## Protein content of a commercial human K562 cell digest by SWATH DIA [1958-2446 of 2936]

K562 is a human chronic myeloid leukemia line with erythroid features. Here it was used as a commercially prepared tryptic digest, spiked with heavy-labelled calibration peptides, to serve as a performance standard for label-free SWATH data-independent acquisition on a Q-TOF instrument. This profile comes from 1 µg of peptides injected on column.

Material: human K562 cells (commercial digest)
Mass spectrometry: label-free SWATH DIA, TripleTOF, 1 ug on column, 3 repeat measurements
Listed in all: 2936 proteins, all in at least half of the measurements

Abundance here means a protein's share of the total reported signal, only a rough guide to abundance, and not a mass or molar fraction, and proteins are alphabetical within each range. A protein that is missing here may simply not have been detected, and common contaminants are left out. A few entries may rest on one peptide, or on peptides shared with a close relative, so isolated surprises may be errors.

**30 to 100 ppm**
ABHD10 Palmitoyl-protein thioesterase ABHD10, mitochondrial
ACSS2 Acetyl-coenzyme A synthetase, cytoplasmic
ACTG1 Actin, cytoplasmic 2
ACTR1A Alpha-centractin
ADD2 Beta-adducin
ADI1 Acireductone dioxygenase
AGAP3 Arf-GAP with GTPase, ANK repeat and PH domain-containing protein 3
AGPAT5 1-acyl-sn-glycerol-3-phosphate acyltransferase epsilon
AK3 GTP:AMP phosphotransferase AK3, mitochondrial
AK4 Adenylate kinase 4, mitochondrial
AKAP1 A-kinase anchor protein 1, mitochondrial
ALDH16A1 Aldehyde dehydrogenase family 16 member A1
ANAPC4 Anaphase-promoting complex subunit 4
ANKRD28 Serine/threonine-protein phosphatase 6 regulatory ankyrin repeat subunit A
ANKZF1 tRNA endonuclease ANKZF1
APOO MICOS complex subunit MIC26
ARFIP1 Arfaptin-1
ARHGDIB Rho GDP-dissociation inhibitor 2
ARIH1 E3 ubiquitin-protein ligase ARIH1
ARIH2 E3 ubiquitin-protein ligase ARIH2
ARL2BP ADP-ribosylation factor-like protein 2-binding protein
ARL3 ADP-ribosylation factor-like protein 3
ARL6IP4 ADP-ribosylation factor-like protein 6-interacting protein 4
ARL8B ADP-ribosylation factor-like protein 8B
ARMC1 Armadillo repeat-containing protein 1
ARMC10 Armadillo repeat-containing protein 10
ARMC6 Armadillo repeat-containing protein 6
ARMT1 Damage-control phosphatase ARMT1
ARPC5 Actin-related protein 2/3 complex subunit 5
ASMTL Probable bifunctional dTTP/UTP pyrophosphatase/methyltransferase protein
ATG5 Autophagy protein 5
ATP5MG ATP synthase F(0) complex subunit g, mitochondrial
BAG3 BAG family molecular chaperone regulator 3
BAIAP2 BAR/IMD domain-containing adapter protein 2
BCAP31 B-cell receptor-associated protein 31
BCCIP BRCA2 and CDKN1A-interacting protein
BCL2L1 Bcl-2-like protein 1
BCOR BCL-6 corepressor
BCR Breakpoint cluster region protein
BICD2 Protein bicaudal D homolog 2
BRD2 Bromodomain-containing protein 2
BRK1 Protein BRICK1
BUD23 18S rRNA (guanine-N(7))-methyltransferase
C12orf57 Protein C10
C5orf22 UPF0489 protein C5orf22
CAMK2G Calcium/calmodulin-dependent protein kinase type II subunit gamma
CAPG Macrophage-capping protein
CBFA2T3 Protein CBFA2T3
CCDC71L Coiled-coil domain-containing protein 71L
CCDC9 Coiled-coil domain-containing protein 9
CCNB1 G2/mitotic-specific cyclin-B1
CCNH Cyclin-H
CD59 CD59 glycoprotein
CDC23 Cell division cycle protein 23 homolog
CDCA8 Borealin
CDK5RAP3 CDK5 regulatory subunit-associated protein 3
CDK9 Cyclin-dependent kinase 9
CDKAL1 Threonylcarbamoyladenosine tRNA methylthiotransferase
CDKN2AIP CDKN2A-interacting protein
CELF2 CUGBP Elav-like family member 2
CENPH Centromere protein H
CENPV Centromere protein V
CERT1 Ceramide transfer protein
CFAP298 Cilia- and flagella-associated protein 298
CGGBP1 CGG triplet repeat-binding protein 1
CHAF1A Chromatin assembly factor 1 subunit A
CHAMP1 Chromosome alignment-maintaining phosphoprotein 1
CHMP4B Charged multivesicular body protein 4b
CHURC1 Protein Churchill
CKS1B Cyclin-dependent kinases regulatory subunit 1
CLTB Clathrin light chain B
CMIP C-Maf-inducing protein
CMTR1 Cap-specific mRNA (nucleoside-2'-O-)-methyltransferase 1
CNOT10 CCR4-NOT transcription complex subunit 10
CNP 2',3'-cyclic-nucleotide 3'-phosphodiesterase
CNPY2 Protein canopy homolog 2
COA4 Cytochrome c oxidase assembly factor 4 homolog, mitochondrial
COPS5 COP9 signalosome complex subunit 5
COPS7B COP9 signalosome complex subunit 7b
COQ9 Ubiquinone biosynthesis protein COQ9, mitochondrial
CREG1 Protein CREG1
CRNKL1 Crooked neck-like protein 1
CSTF2T Cleavage stimulation factor subunit 2 tau variant
CTSA Lysosomal protective protein
CTU1 Cytoplasmic tRNA 2-thiolation protein 1
CUL3 Cullin-3
CWC15 Spliceosome-associated protein CWC15 homolog
CWC27 Spliceosome-associated protein CWC27 homolog
CWF19L1 CWF19-like protein 1
CXXC1 CXXC-type zinc finger protein 1
CYC1 Cytochrome c1, heme protein, mitochondrial
DARS2 Aspartate--tRNA ligase, mitochondrial
DBNL Drebrin-like protein
DCTN4 Dynactin subunit 4
DCTN6 Dynactin subunit 6
DCUN1D5 DCN1-like protein 5
DDX20 Probable ATP-dependent RNA helicase DDX20
DDX49 Probable ATP-dependent RNA helicase DDX49
DDX54 ATP-dependent RNA helicase DDX54
DFFA DNA fragmentation factor subunit alpha
DGKA Diacylglycerol kinase alpha
DHFR Dihydrofolate reductase
DHX38 Pre-mRNA-splicing factor ATP-dependent RNA helicase PRP16
DIDO1 Death-inducer obliterator 1
DPH2 2-(3-amino-3-carboxypropyl)histidine synthase subunit 2
DPH5 Diphthine methyl ester synthase
DTYMK Thymidylate kinase
DUS3L tRNA-dihydrouridine(47) synthase [NAD(P)(+)]-like
DYNLRB1 Dynein light chain roadblock-type 1
DYNLT1 Dynein light chain Tctex-type 1
EIF1 Eukaryotic translation initiation factor 1
EIF2D Eukaryotic translation initiation factor 2D
ELL RNA polymerase II elongation factor ELL
ELP2 Elongator complex protein 2
EMC8 ER membrane protein complex subunit 8
EMD Emerin
EPB41L2 Band 4.1-like protein 2
ERO1A ERO1-like protein alpha
EXOSC5 Exosome complex component RRP46
EZH2 Histone-lysine N-methyltransferase EZH2
FAF1 FAS-associated factor 1
FAM98A Protein FAM98A
FAR1 Fatty acyl-CoA reductase 1
FASTKD2 FAST kinase domain-containing protein 2, mitochondrial
FIP1L1 Pre-mRNA 3'-end-processing factor FIP1
FLII Protein flightless-1 homolog
FNTB Protein farnesyltransferase subunit beta
FTSJ1 tRNA (cytidine(32)/guanosine(34)-2'-O)-methyltransferase
FXR2 RNA-binding protein FXR2
GAK Cyclin-G-associated kinase
GALK2 N-acetylgalactosamine kinase
GBE1 1,4-alpha-glucan-branching enzyme
GCAT 2-amino-3-ketobutyrate coenzyme A ligase, mitochondrial
GIGYF2 GRB10-interacting GYF protein 2
GINS1 DNA replication complex GINS protein PSF1
GINS2 DNA replication complex GINS protein PSF2
GLB1 Beta-galactosidase
GLMN Glomulin
GMPR GMP reductase 1
GMPR2 GMP reductase 2
GNAI2 Guanine nucleotide-binding protein G(i) subunit alpha-2
GNPNAT1 Glucosamine 6-phosphate N-acetyltransferase
GPATCH11 G patch domain-containing protein 11
GPN1 GPN-loop GTPase 1
GRK2 Beta-adrenergic receptor kinase 1
GSS Glutathione synthetase
GTF2B Transcription initiation factor IIB
GTF2F2 General transcription factor IIF subunit 2
GTF2H2 General transcription factor IIH subunit 2
GTF3C3 General transcription factor 3C polypeptide 3
GTPBP1 GTP-binding protein 1
GTPBP10 GTP-binding protein 10
HACD3 Very-long-chain (3R)-3-hydroxyacyl-CoA dehydratase 3
HAUS3 HAUS augmin-like complex subunit 3
HEATR3 HEAT repeat-containing protein 3
HMBS Porphobilinogen deaminase
HMCES Abasic site processing protein HMCES
HMMR Hyaluronan mediated motility receptor
HTRA2 Serine protease HTRA2, mitochondrial
IDH3G Isocitrate dehydrogenase [NAD] subunit gamma, mitochondrial
IGBP1 Immunoglobulin-binding protein 1
IMPA1 Inositol monophosphatase 1
INCENP Inner centromere protein
INTS14 Integrator complex subunit 14
INTS3 Integrator complex subunit 3
IRF2BP2 Interferon regulatory factor 2-binding protein 2
ISY1 Pre-mRNA-splicing factor ISY1 homolog
ITPA Inosine triphosphate pyrophosphatase
KDM2A Lysine-specific demethylase 2A
KDM3B Lysine-specific demethylase 3B
KIF11 Kinesin-like protein KIF11
KIF4A Chromosome-associated kinesin KIF4A
KIFBP KIF-binding protein
KLC2 Kinesin light chain 2
KPNA1 Importin subunit alpha-5
KPNA3 Importin subunit alpha-4
KPNA6 Importin subunit alpha-7
KRI1 Protein KRI1 homolog
LANCL2 LanC-like protein 2
LARP4B La-related protein 4B
LEO1 RNA polymerase-associated protein LEO1
LSS Lanosterol synthase
MACROH2A1 Core histone macro-H2A.1
MAEA E3 ubiquitin-protein transferase MAEA
MAGEB1 Melanoma-associated antigen B1
MAP1A Microtubule-associated protein 1A
MAP3K7 Mitogen-activated protein kinase kinase kinase 7
MECR Enoyl-[acyl-carrier-protein] reductase, mitochondrial
MED20 Mediator of RNA polymerase II transcription subunit 20
MEPCE 7SK snRNA methylphosphate capping enzyme
METTL1 tRNA (guanine-N(7)-)-methyltransferase
METTL2B tRNA N(3)-cytidine methyltransferase METTL2B
METTL3 N(6)-adenosine-methyltransferase catalytic subunit METTL3
MGME1 Mitochondrial genome maintenance exonuclease 1
MIER1 Mesoderm induction early response protein 1
MIOS GATOR2 complex protein MIOS
MIS18A Protein Mis18-alpha
MOCS2 Molybdopterin synthase catalytic subunit
MRPL10 Large ribosomal subunit protein uL10m
MRPL21 Large ribosomal subunit protein bL21m
MRPL22 Large ribosomal subunit protein uL22m
MRPL28 Large ribosomal subunit protein bL28m
MRPL33 Large ribosomal subunit protein bL33m
MRPL9 Large ribosomal subunit protein bL9m
MRPS10 Small ribosomal subunit protein uS10m
MRPS35 Small ribosomal subunit protein mS35
MTDH Protein LYRIC
MTHFD1L Monofunctional C1-tetrahydrofolate synthase, mitochondrial
MTHFR Methylenetetrahydrofolate reductase (NADPH)
MTMR14 Phosphatidylinositol-3,5-bisphosphate 3-phosphatase MTMR14
MTX1 Metaxin-1
MYADM Myeloid-associated differentiation marker
NABP2 SOSS complex subunit B1
NACC1 Nucleus accumbens-associated protein 1
NAF1 H/ACA ribonucleoprotein complex non-core subunit NAF1
NAPG Gamma-soluble NSF attachment protein
NCOA5 Nuclear receptor coactivator 5
NDRG2 Protein NDRG2
NDUFA7 NADH dehydrogenase [ubiquinone] 1 alpha subcomplex subunit 7
NDUFAF4 NADH dehydrogenase [ubiquinone] 1 alpha subcomplex assembly factor 4
NDUFS5 NADH dehydrogenase [ubiquinone] iron-sulfur protein 5
NELFCD Negative elongation factor C/D
NELFE Negative elongation factor E
NFKBIB NF-kappa-B inhibitor beta
NFYB Nuclear transcription factor Y subunit beta
NGLY1 Peptide-N(4)-(N-acetyl-beta-glucosaminyl)asparagine amidase
NIPSNAP2 Protein NipSnap homolog 2
NLN Neurolysin, mitochondrial
NLRP2 NACHT, LRR and PYD domains-containing protein 2
NOC3L Nucleolar complex protein 3 homolog
NOL8 Nucleolar protein 8
NRBP1 Nuclear receptor-binding protein
NRF1 Nuclear respiratory factor 1
NT5C 5'(3')-deoxyribonucleotidase, cytosolic type
NUBP1 Cytosolic Fe-S cluster assembly factor NUBP1
NUCB2 Nucleobindin-2
NUDCD1 NudC domain-containing protein 1
NUDT1 Oxidized purine nucleoside triphosphate hydrolase
NUP107 Nuclear pore complex protein Nup107
NUP58 Nucleoporin p58/p45
NVL Nuclear valosin-containing protein-like
OGFR Opioid growth factor receptor
ORC5 Origin recognition complex subunit 5
OSBPL3 Oxysterol-binding protein-related protein 3
OSBPL9 Oxysterol-binding protein-related protein 9
PAGE1 P antigen family member 1
PAIP2 Polyadenylate-binding protein-interacting protein 2
PAPOLA Poly(A) polymerase alpha
PBDC1 Protein PBDC1
PCLAF PCNA-associated factor
PCM1 Pericentriolar material 1 protein
PDCD10 Programmed cell death protein 10
PDHX Pyruvate dehydrogenase protein X component, mitochondrial
PDIA5 Protein disulfide-isomerase A5
PHF3 PHD finger protein 3
PHPT1 14 kDa phosphohistidine phosphatase
PIGBOS1 Protein PIGBOS1
PLCB3 1-phosphatidylinositol 4,5-bisphosphate phosphodiesterase beta-3
PLCD1 1-phosphatidylinositol 4,5-bisphosphate phosphodiesterase delta-1
PLD3 5'-3' exonuclease PLD3
PMPCB Mitochondrial-processing peptidase subunit beta
POFUT1 GDP-fucose protein O-fucosyltransferase 1
POLDIP3 Polymerase delta-interacting protein 3
POLE3 DNA polymerase epsilon subunit 3
POLR2L DNA-directed RNA polymerases I, II, and III subunit RPABC5
POLR3D DNA-directed RNA polymerase III subunit RPC4
PPP1R14B Protein phosphatase 1 regulatory subunit 14B
PPP1R18 Phostensin
PPP1R2 Protein phosphatase inhibitor 2
PPP4R2 Serine/threonine-protein phosphatase 4 regulatory subunit 2
PPP6C Serine/threonine-protein phosphatase 6 catalytic subunit
PPT2 Lysosomal thioesterase PPT2
PRKAG1 5'-AMP-activated protein kinase subunit gamma-1
PSMG1 Proteasome assembly chaperone 1
PTRH2 Peptidyl-tRNA hydrolase 2, mitochondrial
PUM2 Pumilio homolog 2
PYGB Glycogen phosphorylase, brain form
QRICH1 Transcriptional regulator QRICH1
QRSL1 Glutamyl-tRNA(Gln) amidotransferase subunit A, mitochondrial
RAB11FIP1 Rab11 family-interacting protein 1
RAB35 Ras-related protein Rab-35
RABEP1 Rab GTPase-binding effector protein 1
RABGGTB Geranylgeranyl transferase type-2 subunit beta
RABIF Guanine nucleotide exchange factor MSS4
RAD18 E3 ubiquitin-protein ligase RAD18
RBM27 RNA-binding protein 27
RBM6 RNA-binding protein 6
RCL1 RNA 3'-terminal phosphate cyclase-like protein
REXO2 Oligoribonuclease, mitochondrial
RGS10 Regulator of G-protein signaling 10
RIC8A Chaperone Ric-8A
RIPK1 Receptor-interacting serine/threonine-protein kinase 1
RNF113A E3 ubiquitin-protein ligase RNF113A
RNMT mRNA cap guanine-N(7) methyltransferase
RPL7L1 Ribosomal protein uL30-like
RPRD2 Regulation of nuclear pre-mRNA domain-containing protein 2
RPS6KA3 Ribosomal protein S6 kinase alpha-3
RRAGC Ras-related GTP-binding protein C
RRP8 Ribosomal RNA-processing protein 8
RSRC2 Arginine/serine-rich coiled-coil protein 2
RTF2 Replication termination factor 2
RUFY1 RUN and FYVE domain-containing protein 1
SAMM50 Sorting and assembly machinery component 50 homolog
SCYL1 N-terminal kinase-like protein
SCYL2 SCY1-like protein 2
SEC22B Vesicle-trafficking protein SEC22b
SEC24B Protein transport protein Sec24B
SELENBP1 Methanethiol oxidase
SELENOF Selenoprotein F
SERPINF1 Pigment epithelium-derived factor
SFSWAP Splicing factor, suppressor of white-apricot homolog
SIN3A Paired amphipathic helix protein Sin3a
SKIC8 Superkiller complex protein 8
SLC25A12 Electrogenic aspartate/glutamate antiporter SLC25A12, mitochondrial
SLC25A17 Peroxisomal membrane protein PMP34
SLC25A21 Mitochondrial 2-oxodicarboxylate carrier
SLC2A3 Solute carrier family 2, facilitated glucose transporter member 3
SLC7A5 Large neutral amino acids transporter small subunit 1
SMARCD1 SWI/SNF-related matrix-associated actin-dependent regulator of chromatin subfamily D member 1
SMG9 Nonsense-mediated mRNA decay factor SMG9
SMYD5 Protein-lysine N-trimethyltransferase SMYD5
SP1 Transcription factor Sp1
SP100 Nuclear autoantigen Sp-100
SPAG5 Sperm-associated antigen 5
SPC24 Kinetochore protein Spc24
SPCS3 Signal peptidase complex subunit 3
SQSTM1 Sequestosome-1
SRSF4 Serine/arginine-rich splicing factor 4
STAT5B Signal transducer and activator of transcription 5B
STOM Stomatin
STRIP1 Striatin-interacting protein 1
STUB1 E3 ubiquitin-protein ligase CHIP
STX12 Syntaxin-12
STXBP4 Syntaxin-binding protein 4
SUGP2 SURP and G-patch domain-containing protein 2
TAB1 TGF-beta-activated kinase 1 and MAP3K7-binding protein 1
TBC1D10B TBC1 domain family member 10B
TBC1D23 TBC1 domain family member 23
TBCB Tubulin-folding cofactor B
TBCD Tubulin-specific chaperone D
TBL2 Transducin beta-like protein 2
TFB1M Dimethyladenosine transferase 1, mitochondrial
TFCP2 Alpha-globin transcription factor CP2
TFIP11 Tuftelin-interacting protein 11
THBS1 Thrombospondin-1
THYN1 Thymocyte nuclear protein 1
TMEM167B Protein kish-B
TMEM33 Transmembrane protein 33
TMEM70 Transmembrane protein 70, mitochondrial
TMOD1 Tropomodulin-1
TMOD3 Tropomodulin-3
TPD52L1 Tumor protein D53
TRIM27 Zinc finger protein RFP
TRMT5 tRNA (guanine(37)-N(1))-methyltransferase
TRMT6 tRNA (adenine(58)-N(1))-methyltransferase non-catalytic subunit TRM6
TSC22D4 TSC22 domain family protein 4
TUBGCP2 Gamma-tubulin complex component 2
TWF2 Twinfilin-2
UBAP2 Ubiquitin-associated protein 2
UBE2V1 Ubiquitin-conjugating enzyme E2 variant 1
UBE3A Ubiquitin-protein ligase E3A
UBL4A Ubiquitin-like protein 4A
UBL5 Ubiquitin-like protein 5
UBR7 Putative E3 ubiquitin-protein ligase UBR7
UFC1 Ubiquitin-fold modifier-conjugating enzyme 1
UQCR11 Cytochrome b-c1 complex subunit 10
URB2 Unhealthy ribosome biogenesis protein 2 homolog
USP48 Ubiquitin carboxyl-terminal hydrolase 48
USP5 Ubiquitin carboxyl-terminal hydrolase 5
UTP6 U3 small nucleolar RNA-associated protein 6 homolog
WASH6P WAS protein family homolog 6
WASHC5 WASH complex subunit 5
WDR33 pre-mRNA 3' end processing protein WDR33
WDR76 WD repeat-containing protein 76
YDJC Carbohydrate deacetylase
YEATS4 YEATS domain-containing protein 4
YIPF4 Protein YIPF4
YTHDF3 YTH domain-containing family protein 3
YWHAB 14-3-3 protein beta/alpha
ZCCHC8 Zinc finger CCHC domain-containing protein 8
ZFAND6 AN1-type zinc finger protein 6
ZMYM3 Zinc finger MYM-type protein 3
ZNF24 Zinc finger protein 24
ZNF385A Zinc finger protein 385A
ZNF638 Zinc finger protein 638
ZW10 Centromere/kinetochore protein zw10 homolog
ZWINT Outer kinetochore KNL1 complex subunit ZWINT

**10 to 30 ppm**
AGO2 Protein argonaute-2
AGTRAP Type-1 angiotensin II receptor-associated protein
AMPD2 AMP deaminase 2
ARID4B AT-rich interactive domain-containing protein 4B
ATP2A2 Sarcoplasmic/endoplasmic reticulum calcium ATPase 2
BIRC6 Dual E2 ubiquitin-conjugating enzyme/E3 ubiquitin-protein ligase BIRC6
BMP2K BMP-2-inducible protein kinase
BRAP BRCA1-associated protein
BRAT1 Integrator complex assembly factor BRAT1
BUD13 BUD13 homolog
CBLL1 E3 ubiquitin-protein ligase Hakai
CCNK Cyclin-K
CHAC2 Glutathione-specific gamma-glutamylcyclotransferase 2
CHMP4A Charged multivesicular body protein 4a
CLASP2 CLIP-associating protein 2
CNOT2 CCR4-NOT transcription complex subunit 2
COG5 Conserved oligomeric Golgi complex subunit 5
COLGALT1 Procollagen galactosyltransferase 1
CRK Adapter molecule crk
CRLF3 Cytokine receptor-like factor 3
CWC25 Pre-mRNA-splicing factor CWC25 homolog
DDX41 Probable ATP-dependent RNA helicase DDX41
DDX52 Probable ATP-dependent RNA helicase DDX52
DHPS Deoxyhypusine synthase
DNAJC17 DnaJ homolog subfamily C member 17
EGLN1 Egl nine homolog 1
ELP6 Elongator complex protein 6
EML2 Echinoderm microtubule-associated protein-like 2
ENOPH1 Enolase-phosphatase E1
FDFT1 Squalene synthase
FKBP15 FK506-binding protein 15
FKBP8 Peptidyl-prolyl cis-trans isomerase FKBP8
GALM Galactose mutarotase
GMPPA Mannose-1-phosphate guanylyltransferase regulatory subunit alpha
GPD2 Glycerol-3-phosphate dehydrogenase, mitochondrial
HEBP2 Heme-binding protein 2
INTS7 Integrator complex subunit 7
ISCU Iron-sulfur cluster assembly enzyme ISCU
KIF2A Kinesin-like protein KIF2A
KLHL18 Kelch-like protein 18
LSG1 Large subunit GTPase 1 homolog
LUC7L Putative RNA-binding protein Luc7-like 1
MAP3K20 Mitogen-activated protein kinase kinase kinase 20
MED18 Mediator of RNA polymerase II transcription subunit 18
MED22 Mediator of RNA polymerase II transcription subunit 22
MEN1 Menin
MORF4L1 Mortality factor 4-like protein 1
MPG DNA-3-methyladenine glycosylase
MRPS14 Small ribosomal subunit protein uS14m
MRPS18A Large ribosomal subunit protein mL66
MRPS27 Small ribosomal subunit protein mS27
MTOR Serine/threonine-protein kinase mTOR
MYO19 Unconventional myosin-XIX
MYO1D Unconventional myosin-Id
NAA20 N-alpha-acetyltransferase 20
NDUFA12 NADH dehydrogenase [ubiquinone] 1 alpha subcomplex subunit 12
NECAP2 Adaptin ear-binding coat-associated protein 2
NFYA Nuclear transcription factor Y subunit alpha
NIPSNAP3A Protein NipSnap homolog 3A
NMI N-myc-interactor
OTULIN Ubiquitin thioesterase otulin
PBRM1 Protein polybromo-1
PBX2 Pre-B-cell leukemia transcription factor 2
PEX14 Peroxisomal membrane protein PEX14
PLAA Phospholipase A-2-activating protein
PLK1 Serine/threonine-protein kinase PLK1
PML Protein PML
POLR3C DNA-directed RNA polymerase III subunit RPC3
PRIM2 DNA primase large subunit
PRKCI Protein kinase C iota type
QTRT2 Queuine tRNA-ribosyltransferase accessory subunit 2
RAB8A Ras-related protein Rab-8A
RIOK1 Serine/threonine-protein kinase RIO1
RPAP1 RNA polymerase II-associated protein 1
RWDD1 RWD domain-containing protein 1
SAAL1 Protein SAAL1
SAP18 Histone deacetylase complex subunit SAP18
SDF4 45 kDa calcium-binding protein
SEC61G Protein transport protein Sec61 subunit gamma
SFT2D3 Vesicle transport protein SFT2C
SKP2 S-phase kinase-associated protein 2
SLC25A11 Mitochondrial 2-oxoglutarate/malate carrier protein
SLC38A1 Sodium-coupled neutral amino acid symporter 1
SNF8 Vacuolar-sorting protein SNF8
SPEN Msx2-interacting protein
SPTBN1 Spectrin beta chain, non-erythrocytic 1
SPTLC2 Serine palmitoyltransferase 2
SREK1 Splicing regulatory glutamine/lysine-rich protein 1
SRPRA Signal recognition particle receptor subunit alpha
SYNE2 Nesprin-2
TAOK3 Serine/threonine-protein kinase TAO3
TJP1 Tight junction protein 1
TRAPPC4 Trafficking protein particle complex subunit 4
TRIP10 Cdc42-interacting protein 4
UBR5 E3 ubiquitin-protein ligase UBR5
UGDH UDP-glucose 6-dehydrogenase
URB1 Nucleolar pre-ribosomal-associated protein 1
VPS45 Vacuolar protein sorting-associated protein 45
WAPL Wings apart-like protein homolog
YOD1 Ubiquitin thioesterase OTU1
ZFYVE19 Abscission/NoCut checkpoint regulator
ZNF595 Zinc finger protein 595